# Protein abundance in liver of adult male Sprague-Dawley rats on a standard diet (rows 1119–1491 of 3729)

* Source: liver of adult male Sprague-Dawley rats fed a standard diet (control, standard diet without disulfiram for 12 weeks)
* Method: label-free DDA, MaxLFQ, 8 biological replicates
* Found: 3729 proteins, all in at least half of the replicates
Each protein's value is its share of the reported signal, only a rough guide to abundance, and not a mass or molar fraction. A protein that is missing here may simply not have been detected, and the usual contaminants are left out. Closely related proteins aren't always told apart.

| Rank | Gene | Accession | Share (ppm) |
| --- | --- | --- | --- |
| 1119 | Lars1 | Q5PPJ6 | 81 |
| 1120 | Pck2 | F1LQJ7 | 81 |
| 1121 | Rab10 | P35281 | 81 |
| 1122 | Cisd3 | A0A0G2JW34 | 81 |
| 1123 | Lrpap1 | Q99068 | 80 |
| 1124 | Nucb1 | Q63083 | 80 |
| 1125 | Pdk2 | Q64536 | 80 |
| 1126 | Psma4 | P21670 | 79 |
| 1127 | Eif3i | B0BNA7 | 79 |
| 1128 | Nars1 | F1LPV0 | 79 |
| 1129 | Plaa | P54319 | 79 |
| 1130 | Mia2 | D3ZHI1 | 79 |
| 1131 | Gfus | G3V762 | 79 |
| 1132 | Dhrs1 | Q6AXY8 | 79 |
| 1133 | Sars1 | Q6P799 | 78 |
| 1134 | Fggy | F1LSP9 | 78 |
| 1135 | Rbm14 | M0R9Q1 | 78 |
| 1136 | Rbmxrtl/Rbmxl1 | P84586 | 78 |
| 1137 | Hsd17b12 | Q6P7R8 | 78 |
| 1138 | Ubqln1 | A0A140TAI1 | 78 |
| 1139 | Urod | B0BN55 | 78 |
| 1140 | Spta1 | D4A678 | 78 |
| 1141 | Rbks | D3ZVU4 | 78 |
| 1142 | Naxd | D4AAT7 | 78 |
| 1143 | Anxa2 | Q07936 | 78 |
| 1144 | Nono | Q5FVM4 | 77 |
| 1145 | Nt5e | P21588 | 77 |
| 1146 | Poldip2 | E9PT51 | 77 |
| 1147 | Arpc1a | Q99PD4 | 77 |
| 1148 | Clint1 | Q6DGF2 | 77 |
| 1149 | Cryz | Q6AYT0 | 77 |
| 1150 | Set | Q63945 | 76 |
| 1151 | Acp1 | P41498 | 76 |
| 1152 | Sbf1 | M0RAP5 | 76 |
| 1153 | Epb41 | A0A0G2KAK2 | 76 |
| 1154 | Ssb | P38656 | 76 |
| 1155 | Coro1b | G3V940 | 76 |
| 1156 | Tpm1 | Q923Z2 | 75 |
| 1157 | Ggct | D3ZPV8 | 75 |
| 1158 | Erlin2 | B5DEH2 | 75 |
| 1159 | Ube2v1 | D3ZFY8 | 75 |
| 1160 | Nlrx1 | Q5FVQ8 | 75 |
| 1161 | Afm | P36953 | 75 |
| 1162 | Gsdmd | A0A096MJ11 | 75 |
| 1163 | Prps1 | P60892 | 75 |
| 1164 | Scpep1 | Q920A6 | 75 |
| 1165 | Gspt1 | Q6AYD5 | 75 |
| 1166 | Pdlim1 | P52944 | 75 |
| 1167 | Nop56 | Q4KLK7 | 75 |
| 1168 | Psmd6 | Q6PCT9 | 74 |
| 1169 | Pmm2 | B5DF46 | 74 |
| 1170 | Abca6 | M0R890 | 74 |
| 1171 | Gpt2 | A0A0G2JV84 | 74 |
| 1172 | Rps27l | P24051 | 74 |
| 1173 | Ccdc47 | Q5U2X6 | 74 |
| 1174 | Srd5a1 | P24008 | 74 |
| 1175 | Dnm2 | P39052 | 74 |
| 1176 | Arfgap2 | Q3MID3 | 73 |
| 1177 | Psmb4 | P34067 | 73 |
| 1178 | Idh3B | Q68FX0 | 73 |
| 1179 | Nup85 | Q4QQS8 | 73 |
| 1180 | Acacb | A0A0G2K1F2 | 73 |
| 1181 | Ttc39b | D3ZC96 | 73 |
| 1182 | Sec16b | Q75N33 | 73 |
| 1183 | Tagln2 | Q5XFX0 | 73 |
| 1184 | Comtd1 | D3ZM21 | 73 |
| 1185 | Sorbs2 | O35413 | 73 |
| 1186 | Pxmp2 | Q07066 | 73 |
| 1187 | Stat3 | P52631 | 72 |
| 1188 | Ndufb5 | D4A565 | 72 |
| 1189 | Cfb | Q7TP05 | 72 |
| 1190 | Gnai2 | P04897 | 72 |
| 1191 | Ehd1 | Q641Z6 | 72 |
| 1192 | Cnbp | P62634 | 71 |
| 1193 | Ppp2ca | P63331 | 71 |
| 1194 | Ces2h | Q32Q55 | 71 |
| 1195 | Nudc | Q63525 | 71 |
| 1196 | Eif5 | Q07205 | 71 |
| 1197 | Akr1b1 | P07943 | 71 |
| 1198 | Arpc1b | O88656 | 71 |
| 1199 | Igtp | F7F469 | 71 |
| 1200 | Timm9 | Q9WV97 | 71 |
| 1201 | Rpl36 | P39032 | 71 |
| 1202 | Egfr | G3V6K6 | 70 |
| 1203 | Gnpnat1 | B1H249 | 70 |
| 1204 | Psmb7 | Q9JHW0 | 70 |
| 1205 | Cars1 | G3V9K0 | 70 |
| 1206 | Blmh | P70645 | 70 |
| 1207 | Arpc4 | B2RZ72 | 70 |
| 1208 | Rbbp4 | D4A250 | 70 |
| 1209 | Coq5 | Q4G064 | 70 |
| 1210 | Itih1 | B2RYM3 | 70 |
| 1211 | Septin2 | Q91Y81 | 69 |
| 1212 | Btf3 | Q5U3Y8 | 69 |
| 1213 | Psmd12 | Q5XIC6 | 69 |
| 1214 | Snrnp200 | F1LNJ2 | 69 |
| 1215 | Ptges2 | D4AE56 | 69 |
| 1216 | Ilk | Q99J82 | 69 |
| 1217 | Tmpo | Q62733 | 69 |
| 1218 | Sec24c | A0A0G2JZF0 | 69 |
| 1219 | Diaph1 | F1M775 | 69 |
| 1220 | Arf4 | P61751 | 69 |
| 1221 | Lgals5 | P47967 | 69 |
| 1222 | Mta2 | B2GV01 | 68 |
| 1223 | Cops4 | Q68FS2 | 68 |
| 1224 | Srsf7 | D4A720 | 68 |
| 1225 | LOC297568 | G3V9J1 | 68 |
| 1226 | Aox3 | Q5QE80 | 68 |
| 1227 | Ergic1 | F1LU48 | 68 |
| 1228 | Xpnpep1 | O54975 | 68 |
| 1229 | Acsl4 | O35547 | 67 |
| 1230 | Septin7 | Q9WVC0 | 67 |
| 1231 | Dnaja2 | O35824 | 67 |
| 1232 | Cenpv | D4A9A3 | 67 |
| 1233 | Ndufa6 | D4A3V2 | 67 |
| 1234 | Lcp1 | Q5XI38 | 67 |
| 1235 | Lipa | Q64194 | 67 |
| 1236 | Slc7a2 | B5D5N9 | 67 |
| 1237 | Dhcr7 | Q9Z2Z8 | 67 |
| 1238 | Sf3b3 | E9PT66 | 66 |
| 1239 | Septin11 | B3GNI6 | 66 |
| 1240 | Gusb | P06760 | 66 |
| 1241 | Cox7c | P80432 | 66 |
| 1242 | Vps29 | B2RZ78 | 66 |
| 1243 | Septin9 | F1LN75 | 66 |
| 1244 | Stt3b | B2RYD7 | 66 |
| 1245 | Samm50 | Q6AXV4 | 65 |
| 1246 | Tmed2 | Q63524 | 65 |
| 1247 | Dad1 | P61805 | 65 |
| 1248 | Hars1 | Q4QQV4 | 65 |
| 1249 | Skp1 | Q6PEC4 | 65 |
| 1250 | Farsa | Q505J8 | 65 |
| 1251 | Nmral1 | P86172 | 65 |
| 1252 | Prkar1a | P09456 | 64 |
| 1253 | Nutf2 | P61972 | 64 |
| 1254 | Ndufb8 | B2RYS8 | 64 |
| 1255 | Emc1 | D4A994 | 64 |
| 1256 | Acsm3 | Q6SKG1 | 64 |
| 1257 | Ranbp2 | M0R3M4 | 64 |
| 1258 | Apex1 | P43138 | 64 |
| 1259 | Pitrm1 | A0A0G2K6D5 | 64 |
| 1260 | Tln2 | D3ZA84 | 64 |
| 1261 | Cyp4f1 | P33274 | 64 |
| 1262 | Gphn | Q03555 | 64 |
| 1263 | Cstb | P01041 | 64 |
| 1264 | Eif1 | B0K008 | 63 |
| 1265 | Adsl | D3ZW08 | 63 |
| 1266 | Snx3 | Q5U211 | 63 |
| 1267 | Sec24d | G3V9S9 | 63 |
| 1268 | Ddx17 | E9PT29 | 63 |
| 1269 | Itih2 | D3ZFH5 | 63 |
| 1270 | Cfl2 | M0RC65 | 63 |
| 1271 | Cobll1 | F1M124 | 62 |
| 1272 | Adss | D4AEP0 | 62 |
| 1273 | Gys2 | P17625 | 62 |
| 1274 | Sepsecs | B2GV97 | 62 |
| 1275 | Steap4 | Q4V8K1 | 62 |
| 1276 | Ctsz | Q9R1T3 | 62 |
| 1277 | Abcb7 | Q704E8 | 61 |
| 1278 | Acss2 | G3V9U0 | 61 |
| 1279 | LOC501282 | M0R3V4 | 61 |
| 1280 | Nudt5 | Q6AY63 | 61 |
| 1281 | Rpl35a | P04646 | 61 |
| 1282 | Trim25 | D4A9N5 | 61 |
| 1283 | Gjb1 | P08033 | 61 |
| 1284 | Fus | Q5PQK2 | 61 |
| 1285 | Ugt1a5 | Q64638 | 61 |
| 1286 | Pura | P86252 | 61 |
| 1287 | Asrgl1 | Q8VI04 | 61 |
| 1288 | Ugt2b34l1 | F1LTB8 | 61 |
| 1289 | Thnsl2 | Q5M7T9 | 61 |
| 1290 | Eif3l | G3V7G9 | 61 |
| 1291 | Elob | P62870 | 61 |
| 1292 | Eea1 | F1LUA1 | 61 |
| 1293 | Tmed5 | Q6AXN3 | 61 |
| 1294 | Arpc3 | B2GV73 | 60 |
| 1295 | Pgm3 | B2RYN0 | 60 |
| 1296 | Pkm | P11980 | 60 |
| 1297 | Uchl3 | Q91Y78 | 60 |
| 1298 | Idh3g | P41565 | 60 |
| 1299 | Mix23 | D4A305 | 60 |
| 1300 | Man2a1 | P28494 | 60 |
| 1301 | Cyp39a1 | D4AE09 | 60 |
| 1302 | Parva | Q9HB97 | 60 |
| 1303 | Gnb2 | P54313 | 60 |
| 1304 | Tor1aip1 | Q5PQX1 | 60 |
| 1305 | Eif4a2 | Q5RKI1 | 60 |
| 1306 | Picalm | O55012 | 59 |
| 1307 | Gpx4 | P36970 | 59 |
| 1308 | Umps | Q4QQS7 | 59 |
| 1309 | Tra2b | P62997 | 59 |
| 1310 | Ctsh | P00786 | 59 |
| 1311 | Glrx3 | Q9JLZ1 | 59 |
| 1312 | Scrn2 | Q6AYR8 | 59 |
| 1313 | Aimp1 | Q4G079 | 59 |
| 1314 | Fech | D3ZBM3 | 58 |
| 1315 | Twf1 | Q5RJR2 | 58 |
| 1316 | Plxnb2 | D3ZQ57 | 58 |
| 1317 | Htra2 | B0BNB9 | 58 |
| 1318 | Dctn2 | Q6AYH5 | 58 |
| 1319 | Ust5r | Q4KM07 | 58 |
| 1320 | Nedd8 | Q71UE8 | 58 |
| 1321 | Dsg2 | F1LYX9 | 58 |
| 1322 | Tmed7 | D3ZTX0 | 57 |
| 1323 | Pitpnb | P53812 | 57 |
| 1324 | Srr | Q76EQ0 | 57 |
| 1325 | Acp2 | P20611 | 57 |
| 1326 | P20767 | P20767 | 57 |
| 1327 | Prep | O70196 | 57 |
| 1328 | A1i3 | P14046 | 57 |
| 1329 | Myo1c | Q63355 | 57 |
| 1330 | Tfr2 | B2GUY2 | 57 |
| 1331 | Tor1aip2 | Q6P752 | 57 |
| 1332 | Apoa2 | P04638 | 57 |
| 1333 | Eif3e | Q641X8 | 57 |
| 1334 | Strap | Q5XIG8 | 57 |
| 1335 | Col6a1 | D3ZUL3 | 57 |
| 1336 | Psmb8 | P28064 | 57 |
| 1337 | Hmgcs1 | P17425 | 57 |
| 1338 | U2af2 | F2Z3T9 | 57 |
| 1339 | Sephs1 | D3ZFY0 | 56 |
| 1340 | Tpr | F1MA98 | 56 |
| 1341 | Gsn | Q68FP1 | 56 |
| 1342 | Pals2 | B5DFE0 | 56 |
| 1343 | Them7 | D4AEL0 | 56 |
| 1344 | Sdsl | A0A6N3IN21 | 56 |
| 1345 | Nme1 | Q05982 | 56 |
| 1346 | Copz1 | D4A8T3 | 56 |
| 1347 | Sdf2l1 | D4A9Y0 | 56 |
| 1348 | Tsn | Q71SY3 | 56 |
| 1349 | Ighm | F1LPW0 | 56 |
| 1350 | Pabpc4 | G3V9N0 | 55 |
| 1351 | Eif5b | B2GUV7 | 55 |
| 1352 | Map1 | P01048 | 55 |
| 1353 | Nploc4 | Q9ES54 | 55 |
| 1354 | Clptm1 | B2RYF6 | 55 |
| 1355 | Itgb3 | Q8R2H2 | 55 |
| 1356 | Snrnp70 | B2RZ74 | 55 |
| 1357 | Nxpe4 | Q5XI89 | 55 |
| 1358 | Cope | G3V8Q1 | 55 |
| 1359 | Dctn1 | P28023 | 55 |
| 1360 | Dnm1l | O35303 | 54 |
| 1361 | Rab5b | A1L1J8 | 54 |
| 1362 | Eif3g | Q5RK09 | 54 |
| 1363 | Dguok | A0A0G2K478 | 54 |
| 1364 | Ccs | Q9JK72 | 54 |
| 1365 | Tdo2 | P21643 | 54 |
| 1366 | Caprin1 | Q5M9G3 | 54 |
| 1367 | Rpl36a | P83883 | 54 |
| 1368 | Sptb | A0A140UHX6 | 54 |
| 1369 | Ube2d3 | P61078 | 54 |
| 1370 | Nsf | Q9QUL6 | 54 |
| 1371 | Itpa | D3ZW55 | 54 |
| 1372 | Hnrnpul2 | D4ABT8 | 54 |
| 1373 | Eif4b | Q5RKG9 | 54 |
| 1374 | Elavl1 | B5DF91 | 54 |
| 1375 | Gstm4 | Q5BK56 | 53 |
| 1376 | Slc67a1 | Q6AY78 | 53 |
| 1377 | Mpc1 | P63031 | 53 |
| 1378 | Nqo1 | P05982 | 53 |
| 1379 | Hp1bp3 | Q6P747 | 53 |
| 1380 | Slc26a1 | P45380 | 53 |
| 1381 | Prkag1 | P80385 | 53 |
| 1382 | Ero1a | Q8R4A1 | 53 |
| 1383 | Eif3d | Q6AYK8 | 52 |
| 1384 | Ahnak | A0A0G2JUA5 | 52 |
| 1385 | Ranbp1 | D4A2G9 | 52 |
| 1386 | Itga1 | P18614 | 52 |
| 1387 | Atad1 | Q505J9 | 52 |
| 1388 | C9 | Q62930 | 52 |
| 1389 | Anpep | P15684 | 52 |
| 1390 | Sorbs1 | F1M865 | 52 |
| 1391 | Xpo1 | Q80U96 | 52 |
| 1392 | Pcyox1 | Q99ML5 | 52 |
| 1393 | Sf3a1 | D3ZQM0 | 52 |
| 1394 | Rdh11 | Q6AXX5 | 52 |
| 1395 | Rab6a | Q9WVB1 | 52 |
| 1396 | Atp6v1b2 | P62815 | 52 |
| 1397 | Ckb | P07335 | 51 |
| 1398 | Ndufb1 | P0DN35 | 51 |
| 1399 | Eftud2 | F1LM66 | 51 |
| 1400 | Ces2a | Q8K3R0 | 51 |
| 1401 | Erh | B2RYQ5 | 51 |
| 1402 | Inmt | D3ZNJ5 | 51 |
| 1403 | Eif4h | Q5XI72 | 51 |
| 1404 | Gbp7 | D3ZV82 | 51 |
| 1405 | Erap1 | Q9JJ22 | 51 |
| 1406 | Cers2 | G3V8V4 | 51 |
| 1407 | Lpp | Q5XI07 | 51 |
| 1408 | Abcg3l2 | A0A0G2JTZ9 | 51 |
| 1409 | Clybl | Q5I0K3 | 51 |
| 1410 | Cd81 | Q62745 | 50 |
| 1411 | Trim28 | O08629 | 50 |
| 1412 | Tmem33 | Q9Z142 | 50 |
| 1413 | Ktn1 | D4A4Z9 | 50 |
| 1414 | A0A0G2K1N9 | A0A0G2K1N9 | 50 |
| 1415 | Esyt1 | Q9Z1X1 | 50 |
| 1416 | Cryl1 | Q811X6 | 50 |
| 1417 | Psmb6 | P28073 | 50 |
| 1418 | Mylk | A0A0G2K0Q7 | 50 |
| 1419 | Gmppb | D4A746 | 50 |
| 1420 | Actr1b | B2RYJ7 | 50 |
| 1421 | Serpina3m | Q63556 | 50 |
| 1422 | Naprt | G3V709 | 50 |
| 1423 | Dnajc11 | B1WBY5 | 49 |
| 1424 | Cfi | Q9WUW3 | 49 |
| 1425 | Sec16a | D3ZN76 | 49 |
| 1426 | Cyp3a62 | A0A0G2K5K4 | 49 |
| 1427 | Keg1 | Q9Z2Y0 | 49 |
| 1428 | Snrpd3 | M0R907 | 49 |
| 1429 | Psmd8 | F1LMQ3 | 48 |
| 1430 | Efhd2 | Q4FZY0 | 48 |
| 1431 | Q642A4 | Q642A4 | 48 |
| 1432 | Npc2 | F7FJQ3 | 48 |
| 1433 | Eif4e | P63074 | 48 |
| 1434 | Tm9sf2 | Q66HG5 | 48 |
| 1435 | Ppp2r4 | B2RYQ2 | 48 |
| 1436 | Srp68 | B2RYI2 | 48 |
| 1437 | Atp13a1 | G3V7I3 | 48 |
| 1438 | Atp1b3 | Q63377 | 48 |
| 1439 | Ppox | D3ZVN7 | 47 |
| 1440 | Eif2a | D3ZUV3 | 47 |
| 1441 | Cad | D4A8A0 | 47 |
| 1442 | Cbr1 | P47727 | 47 |
| 1443 | Pacsin2 | Q9QY17 | 47 |
| 1444 | Gpd1l | D3ZAP9 | 47 |
| 1445 | Mgst2 | A0A0G2JU12 | 47 |
| 1446 | Lgmn | Q9R0J8 | 47 |
| 1447 | Tagln | P31232 | 47 |
| 1448 | Pfas | D4AB17 | 47 |
| 1449 | Rmdn1 | Q4G069 | 47 |
| 1450 | St6gal1 | P13721 | 47 |
| 1451 | Scfd1 | Q62991 | 47 |
| 1452 | Arf5 | P84083 | 47 |
| 1453 | Ube4a | Q6P7A2 | 46 |
| 1454 | Oxsm | G3V6R7 | 46 |
| 1455 | Snrpd1 | B2RZB7 | 46 |
| 1456 | Atp1b1 | P07340 | 46 |
| 1457 | Gsta6 | Q6AXY0 | 46 |
| 1458 | Thrap3 | Q5M7V8 | 46 |
| 1459 | Wars1 | Q6P7B0 | 46 |
| 1460 | Pdhx | A0A0G2JZH8 | 46 |
| 1461 | Pacsin3 | G3V9N7 | 46 |
| 1462 | Ppm1b | P35815 | 46 |
| 1463 | Clpp | M0RAD5 | 46 |
| 1464 | Akr1e2 | Q5U1Y4 | 46 |
| 1465 | Ptgr2 | Q5BK81 | 46 |
| 1466 | Arl8b | Q66HA6 | 46 |
| 1467 | Csnk2a1 | P19139 | 46 |
| 1468 | Irgm | Q6AYC2 | 46 |
| 1469 | Capza1 | B2GUZ5 | 46 |
| 1470 | Pfkl | P30835 | 46 |
| 1471 | Samhd1 | D3Z898 | 46 |
| 1472 | Pdxdc1 | B5DFK8 | 46 |
| 1473 | Bpgm | Q6P6G4 | 46 |
| 1474 | Pak2 | Q64303 | 46 |
| 1475 | Serping1 | Q6P734 | 46 |
| 1476 | Snrpd2 | B5DES0 | 45 |
| 1477 | Synj2bp | Q9WVJ4 | 45 |
| 1478 | Ssbp1 | P28042 | 45 |
| 1479 | Ywhah | P68511 | 45 |
| 1480 | Ndufb11 | D4A7L4 | 45 |
| 1481 | Tom1 | Q5XI21 | 45 |
| 1482 | Hsdl2 | Q4V8F9 | 45 |
| 1483 | Pfdn1 | D3ZX38 | 45 |
| 1484 | Ndufa7 | A9UMV9 | 45 |
| 1485 | Etf1 | Q5U2Q7 | 45 |
| 1486 | Lypla2 | Q9QYL8 | 45 |
| 1487 | Srpra | Q3KRC3 | 45 |
| 1488 | Metap1 | D3ZE72 | 45 |
| 1489 | Psmb10 | Q4KM35 | 45 |
| 1490 | Cops2 | P61203 | 45 |
| 1491 | Cltb | P08082 | 44 |